# MSRB2 – Peptide methionine sulfoxide reductase B2, chloroplastic, Arabidopsis thaliana

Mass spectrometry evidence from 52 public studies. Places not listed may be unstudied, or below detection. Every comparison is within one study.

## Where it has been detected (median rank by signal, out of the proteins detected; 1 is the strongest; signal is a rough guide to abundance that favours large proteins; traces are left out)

- seed; #950 of 7800 (1 study)
- leaf; #570 of 2500 (15 studies, middle half 410 to 970)
- dry seed; #620 of 2800 (1 study)
- shoot; #950 of 4400 (5 studies, 570 to 3600)
- rosette; #800 of 3100 (4 studies, 320 to 1600)
- seedling; #900 of 3800 (17 studies, middle half 690 to 1400)
- leaf epidermis; #890 of 3700 (1 study)
- leaf epidermis (Arabidopsis thaliana with Fusarium graminearum); #880 of 3600 (1 study)
- whole plant; #1100 of 4600 (5 studies, 320 to 2000)
- root; #2900 of 7100 (4 studies, 1200 to 4500)

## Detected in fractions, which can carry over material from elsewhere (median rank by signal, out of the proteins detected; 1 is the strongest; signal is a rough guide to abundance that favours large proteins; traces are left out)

- seedling, heat-stable proteome; #140 of 650 (1 study)
- leaf, ammonium sulfate fraction; #300 of 1300 (1 study)
- hypocotyl, cytosol; #850 of 2900 (1 study)
- seed, monosomes; #1500 of 6300 (1 study)

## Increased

- seeds of Arabidopsis thaliana accession Cvi-0 vs seeds of Arabidopsis thaliana accession Col-0 | Cvi-0 vs Col-0, imbibed seeds, polysomal fraction | 7.1-fold (n=3)
- whole seedlings of Arabidopsis thaliana Col-0 grown 3 days in the dark | 24 h white light vs 0 h (etiolated) | 1.6-fold (n=3)
- whole seedlings of Arabidopsis thaliana Col-0 grown 3 days in the dark | 72 h white light vs 0 h (etiolated) | 2-fold (n=3)
- whole seedlings of Arabidopsis thaliana Col-0 grown 3 days in the dark | 96 h white light vs 0 h (etiolated) | 2-fold (n=3)

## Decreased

- 6-day-old Arabidopsis thaliana Col-0 seedlings | lincomycin vs untreated, in Col-0 | 1.7-fold (n=3)
- 6-day-old Arabidopsis thaliana gun1-102 mutant seedlings | lincomycin vs untreated, in gun1-102 mutant | 3.6-fold (n=3)

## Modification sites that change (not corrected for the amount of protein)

- K194 ubiquitination (K-ε-GG) (Q9C5C8): 10-day-old Arabidopsis thaliana seedlings | dexamethasone (10 µM, 6 h, VND7 induction) vs mock, in VND7-VP16-GR line | 3-fold lower (n=4)